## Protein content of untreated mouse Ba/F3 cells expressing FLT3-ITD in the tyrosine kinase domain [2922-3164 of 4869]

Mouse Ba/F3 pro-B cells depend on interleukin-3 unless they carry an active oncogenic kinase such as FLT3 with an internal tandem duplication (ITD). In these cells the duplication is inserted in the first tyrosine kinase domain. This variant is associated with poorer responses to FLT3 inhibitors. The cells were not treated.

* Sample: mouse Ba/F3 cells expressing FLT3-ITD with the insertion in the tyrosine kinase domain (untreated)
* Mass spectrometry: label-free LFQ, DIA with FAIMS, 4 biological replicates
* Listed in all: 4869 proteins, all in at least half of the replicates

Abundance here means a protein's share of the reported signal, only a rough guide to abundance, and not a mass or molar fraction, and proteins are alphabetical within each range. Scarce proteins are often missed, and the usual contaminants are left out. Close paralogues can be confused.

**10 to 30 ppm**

| gene | protein name |
| --- | --- |
| Aars2 | Alanine--tRNA ligase, mitochondrial |
| Abhd17b | Alpha/beta hydrolase domain-containing protein 17B |
| Abraxas2 | BRISC complex subunit Abraxas 2 |
| Abt1 | Activator of basal transcription 1 |
| Acy3 | N-acyl-aromatic-L-amino acid amidohydrolase (carboxylate-forming) |
| Aftph | Aftiphilin |
| Aga | N(4)-(beta-N-acetylglucosaminyl)-L-asparaginase |
| Ahcyl2 | Putative adenosylhomocysteinase 3 |
| Akap13 | A-kinase anchor protein 13 |
| Akt1 | RAC-alpha serine/threonine-protein kinase |
| Alg2 | Alpha-1,3/1,6-mannosyltransferase ALG2 |
| Amfr | E3 ubiquitin-protein ligase AMFR |
| Apoo | MICOS complex subunit Mic26 |
| Arap3 | Arf-GAP with Rho-GAP domain, ANK repeat and PH domain-containing protein 3 |
| Arid4b | AT-rich interactive domain-containing protein 4B |
| Atl2 | Atlastin-2 |
| Atr | Serine/threonine-protein kinase ATR |
| Atxn2 | Ataxin-2 |
| Bag5 | BAG family molecular chaperone regulator 5 |
| Bcl10 | B-cell lymphoma/leukemia 10 |
| Bcl2l1 | Bcl-2-like protein 1 |
| Bicd2 | Protein bicaudal D homolog 2 |
| Birc5 | Baculoviral IAP repeat-containing protein 5 |
| Bltp3b | Bridge-like lipid transfer protein family member 3B |
| Bmp2k | BMP-2-inducible protein kinase |
| Bub1b | Mitotic checkpoint serine/threonine-protein kinase BUB1 beta |
| C2cd5 | C2 domain-containing protein 5 |
| Ccdc124 | Coiled-coil domain-containing protein 124 |
| Ccdc47 | PAT complex subunit CCDC47 |
| Ccna2 | Cyclin-A2 |
| Ccz1 | Vacuolar fusion protein CCZ1 homolog |
| Cd2bp2 | CD2 antigen cytoplasmic tail-binding protein 2 |
| Cdk7 | Cyclin-dependent kinase 7 |
| Cdkn1b | Cyclin-dependent kinase inhibitor 1B |
| Cgas | Cyclic GMP-AMP synthase |
| Chd8 | Chromodomain-helicase-DNA-binding protein 8 |
| Chek1 | Serine/threonine-protein kinase Chk1 |
| Chmp2a | Charged multivesicular body protein 2a |
| Chmp3 | Charged multivesicular body protein 3 |
| Cmc2 | COX assembly mitochondrial protein 2 homolog |
| Cnn2 | Calponin-2 |
| Cnot11 | CCR4-NOT transcription complex subunit 11 |
| Cnp | 2',3'-cyclic-nucleotide 3'-phosphodiesterase |
| Cnpy3 | Protein canopy homolog 3 |
| Commd9 | COMM domain-containing protein 9 |
| Cops7a | COP9 signalosome complex subunit 7a |
| Coq7 | NADPH-dependent 3-demethoxyubiquinone 3-hydroxylase, mitochondrial |
| Ctbp2 | C-terminal-binding protein 2 |
| Cxxc1 | CXXC-type zinc finger protein 1 |
| Cyb5r4 | Cytochrome b5 reductase 4 |
| Cyp20a1 | Cytochrome P450 20A1 |
| Dapp1 | Dual adapter for phosphotyrosine and 3-phosphotyrosine and 3-phosphoinositide |
| Dck | Deoxycytidine kinase |
| Dctn3 | Dynactin subunit 3 |
| Dctn6 | Dynactin subunit 6 |
| Dcun1d1 | DCN1-like protein 1 |
| Ddx10 | Probable ATP-dependent RNA helicase DDX10 |
| Ddx41 | Probable ATP-dependent RNA helicase DDX41 |
| Dhrs7 | Dehydrogenase/reductase SDR family member 7 |
| Dlgap5 | Disks large-associated protein 5 |
| Dvl2 | Segment polarity protein dishevelled homolog DVL-2 |
| Eci2 | Enoyl-CoA delta isomerase 2 |
| Eef2k | Eukaryotic elongation factor 2 kinase |
| Ehd2 | EH domain-containing protein 2 |
| Ehmt2 | Histone-lysine N-methyltransferase EHMT2 |
| Eif2ak2 | Interferon-induced, double-stranded RNA-activated protein kinase |
| Eri1 | 3'-5' exoribonuclease 1 |
| Fam114a2 | Protein FAM114A2 |
| Fbxo22 | F-box only protein 22 |
| Fcho1 | F-BAR domain only protein 1 |
| Fhip2a | FHF complex subunit HOOK interacting protein 2A |
| Fnbp4 | Formin-binding protein 4 |
| Fntb | Protein farnesyltransferase subunit beta |
| Fxr2 | FMR1 autosomal homolog 2 |
| Fyb1 | FYN-binding protein 1 |
| Gapt | Protein GAPT |
| Gba1 | Lysosomal acid glucosylceramidase |
| Gemin7 | Gem-associated protein 7 |
| Gid8 | Glucose-induced degradation protein 8 homolog |
| Gnpda1 | Glucosamine-6-phosphate deaminase 1 |
| Gns | N-acetylglucosamine-6-sulfatase |
| Gosr2 | Golgi SNAP receptor complex member 2 |
| Gpt2 | Alanine aminotransferase 2 |
| Gtf2e1 | General transcription factor IIE subunit 1 |
| Gtf2f1 | General transcription factor IIF subunit 1 |
| Gtf3c2 | General transcription factor 3C polypeptide 2 |
| Hdhd5 | Haloacid dehalogenase-like hydrolase domain-containing 5 |
| Herc1 | HECT-type E3 ubiquitin transferase |
| Hmg20a | High mobility group protein 20A |
| Homer1 | Homer protein homolog 1 |
| Hook3 | Protein Hook homolog 3 |
| Hspa13 | Heat shock 70 kDa protein 13 |
| Hyi | Putative hydroxypyruvate isomerase |
| Icam2 | Intercellular adhesion molecule 2 |
| Ints10 | Integrator complex subunit 10 |
| Iscu | Iron-sulfur cluster assembly enzyme ISCU |
| Ist1 | IST1 homolog |
| Itga5 | Integrin alpha-5 |
| Itpr2 | Inositol 1,4,5-trisphosphate-gated calcium channel ITPR2 |
| Ivns1abp | Influenza virus NS1A-binding protein homolog |
| Kdm4b | Lysine-specific demethylase 4B |
| Kif20a | Kinesin-like protein KIF20A |
| Kif2c | Kinesin-like protein KIF2C |
| Klc2 | Kinesin light chain 2 |
| Lactb | Serine beta-lactamase-like protein LACTB, mitochondrial |
| Lamtor3 | Ragulator complex protein LAMTOR3 |
| Larp4b | La-related protein 4B |
| Lims1 | LIM and senescent cell antigen-like-containing domain protein 1 |
| Lnpk | Endoplasmic reticulum junction formation protein lunapark |
| Lrrc8c | Volume-regulated anion channel subunit LRRC8C |
| Lrrfip1 | Leucine-rich repeat flightless-interacting protein 1 |
| Lrrk1 | Leucine-rich repeat serine/threonine-protein kinase 1 |
| Lyplal1 | Lysophospholipase-like protein 1 |
| Lzic | Protein LZIC |
| Maea | E3 ubiquitin-protein transferase MAEA |
| Map2k3 | Dual specificity mitogen-activated protein kinase kinase 3 |
| Mark2 | Serine/threonine-protein kinase MARK2 |
| Mcat | Malonyl-CoA-acyl carrier protein transacylase, mitochondrial |
| Mdp1 | Magnesium-dependent phosphatase 1 |
| Med17 | Mediator of RNA polymerase II transcription subunit 17 |
| Med24 | Mediator of RNA polymerase II transcription subunit 24 |
| Med29 | Mediator of RNA polymerase II transcription subunit 29 |
| Men1 | Menin |
| Mia2 | Melanoma inhibitory activity protein 2 |
| Minpp1 | Multiple inositol polyphosphate phosphatase 1 |
| Morc3 | MORC family CW-type zinc finger protein 3 |
| Mrpl1 | Large ribosomal subunit protein uL1m |
| Mrpl15 | Large ribosomal subunit protein uL15m |
| Mrpl21 | Large ribosomal subunit protein bL21m |
| Mrpl33 | Large ribosomal subunit protein bL33m |
| Mrpl43 | Large ribosomal subunit protein mL43 |
| Mrpl47 | Large ribosomal subunit protein uL29m |
| Mrpl53 | Large ribosomal subunit protein mL53 |
| Mrps31 | Small ribosomal subunit protein mS31 |
| Mtatp6 | ATP synthase F(0) complex subunit a |
| Mtmr3 | Phosphatidylinositol-3,5-bisphosphate 3-phosphatase MTMR3 |
| Ncapg2 | Condensin-2 complex subunit G2 |
| Nceh1 | Neutral cholesterol ester hydrolase 1 |
| Ndufa11 | NADH dehydrogenase [ubiquinone] 1 alpha subcomplex subunit 11 |
| Ndufa6 | NADH dehydrogenase [ubiquinone] 1 alpha subcomplex subunit 6 |
| Ndufa8 | NADH dehydrogenase [ubiquinone] 1 alpha subcomplex subunit 8 |
| Niban2 | Protein Niban 2 |
| Nif3l1 | NIF3-like protein 1 |
| Nipsnap1 | Protein NipSnap homolog 1 |
| Nipsnap3b | Protein NipSnap homolog 3B |
| Nsd2 | Histone-lysine N-methyltransferase NSD2 |
| Nsun5 | 28S rRNA (cytosine-C(5))-methyltransferase |
| Numb | Protein numb homolog |
| Nup35 | Nucleoporin NUP35 |
| Nup58 | Nucleoporin p58/p45 |
| Nxn | Nucleoredoxin |
| Ogfr | Opioid growth factor receptor |
| Orai1 | Calcium release-activated calcium channel protein 1 |
| Orc1 | Origin recognition complex subunit 1 |
| Osbpl11 | Oxysterol-binding protein-related protein 11 |
| Oxa1l | Mitochondrial inner membrane protein OXA1L |
| Padi2 | Protein-arginine deiminase type-2 |
| Parg | Poly(ADP-ribose) glycohydrolase |
| Pcif1 | mRNA (2'-O-methyladenosine-N(6)-)-methyltransferase |
| Pcyox1 | Prenylcysteine oxidase 1 |
| Pex5 | Peroxisomal targeting signal 1 receptor |
| Phax | Phosphorylated adapter RNA export protein |
| Phf6 | PHD finger protein 6 |
| Pip4k2a | Phosphatidylinositol 5-phosphate 4-kinase type-2 alpha |
| Pogz | Pogo transposable element with ZNF domain |
| Pold3 | DNA polymerase delta subunit 3 |
| Poldip2 | Polymerase delta-interacting protein 2 |
| Polr1g | DNA-directed RNA polymerase I subunit RPA34 |
| Ppip5k2 | Inositol hexakisphosphate and diphosphoinositol-pentakisphosphate kinase 2 |
| Ppwd1 | Peptidylprolyl isomerase domain and WD repeat-containing protein 1 |
| Prune1 | Exopolyphosphatase PRUNE1 |
| Psmg2 | Proteasome assembly chaperone 2 |
| Ptges2 | Prostaglandin E synthase 2 |
| Ptpn1 | Tyrosine-protein phosphatase non-receptor type 1 |
| Qtrt1 | Queuine tRNA-ribosyltransferase catalytic subunit 1 |
| Rabgap1 | Rab GTPase-activating protein 1 |
| Rabgef1 | Rab5 GDP/GTP exchange factor |
| Rabl6 | Rab-like protein 6 |
| Ralgapb | Ral GTPase-activating protein subunit beta |
| Rbbp6 | E3 ubiquitin-protein ligase RBBP6 |
| Rbfa | Putative ribosome-binding factor A, mitochondrial |
| Rbm5 | RNA-binding protein 5 |
| Rhot2 | Mitochondrial Rho GTPase 2 |
| Ripk1 | Receptor-interacting serine/threonine-protein kinase 1 |
| Rnf114 | E3 ubiquitin-protein ligase RNF114 |
| Rnf126 | E3 ubiquitin-protein ligase RNF126 |
| Rnf130 | E3 ubiquitin-protein ligase RNF130 |
| RO60 | RNA-binding protein Ro60 |
| Rptor | Regulatory-associated protein of mTOR |
| Rraga/Rragb | Ras-related GTP-binding protein A |
| Rrp7a | Ribosomal RNA-processing protein 7 homolog A |
| Sars2 | Serine--tRNA ligase, mitochondrial |
| Scarb2 | Lysosome membrane protein 2 |
| Sccpdh | Saccharopine dehydrogenase-like oxidoreductase |
| Scpep1 | Retinoid-inducible serine carboxypeptidase |
| Sema4d | Semaphorin-4D |
| Serhl | Serine hydrolase-like protein |
| Setd2 | Histone-lysine N-methyltransferase SETD2 |
| Sh3glb2 | Endophilin-B2 |
| Shcbp1 | SHC SH2 domain-binding protein 1 |
| Shoc2 | Leucine-rich repeat protein SHOC-2 |
| Smad4 | Mothers against decapentaplegic homolog 4 |
| Smarcal1 | SWI/SNF-related matrix-associated actin-dependent regulator of chromatin subfamily A-like protein 1 |
| Smc5 | Structural maintenance of chromosomes protein 5 |
| Spg21 | Maspardin |
| Spout1 | 28S rRNA (uridine-N(3))-methyltransferase |
| Srek1 | Splicing regulatory glutamine/lysine-rich protein 1 |
| Stk10 | Serine/threonine-protein kinase 10 |
| Stk38l | Serine/threonine-protein kinase 38-like |
| Sumf2 | Inactive C-alpha-formylglycine-generating enzyme 2 |
| Swi5 | DNA repair protein SWI5 homolog |
| Syap1 | Synapse-associated protein 1 |
| Synrg | Synergin gamma |
| Taf10 | Transcription initiation factor TFIID subunit 10 |
| Tapbp | Tapasin |
| Tbc1d9b | TBC1 domain family member 9B |
| Tcf25 | Ribosome quality control complex subunit TCF25 |
| Tex264 | Testis-expressed protein 264 homolog |
| Tgs1 | Trimethylguanosine synthase |
| Tia1 | Cytotoxic granule-associated RNA binding protein 1 |
| Tmem237 | Transmembrane protein 237 |
| Tmx4 | Thioredoxin-related transmembrane protein 4 |
| Tradd | Tumor necrosis factor receptor type 1-associated DEATH domain protein |
| Trappc12 | Trafficking protein particle complex subunit 12 |
| Trim16 | Tripartite motif-containing protein 16 |
| Trir | Telomerase RNA component interacting RNase |
| Trmt5 | tRNA (guanine(37)-N(1))-methyltransferase |
| Ttc4 | Tetratricopeptide repeat protein 4 |
| Ttf2 | Transcription termination factor 2 |
| Tubgcp3 | Gamma-tubulin complex component 3 |
| Txndc9 | Thioredoxin domain-containing protein 9 |
| Ubash3b | Ubiquitin-associated and SH3 domain-containing protein B |
| Usp34 | Ubiquitin carboxyl-terminal hydrolase 34 |
| Vps11 | Vacuolar protein sorting-associated protein 11 homolog |
| Vps18 | Vacuolar protein sorting-associated protein 18 homolog |
| Vps51 | Vacuolar protein sorting-associated protein 51 homolog |
| Wdr59 | GATOR2 complex protein WDR59 |
| Xpc | DNA repair protein complementing XP-C cells homolog |
| Zc3h13 | Zinc finger CCCH domain-containing protein 13 |
| Zc3hc1 | Zinc finger C3HC-type protein 1 |
| Zfp36l2 | mRNA decay activator protein ZFP36L2 |
| Zmym3 | Zinc finger MYM-type protein 3 |
| Znf593 | Zinc finger protein 593 |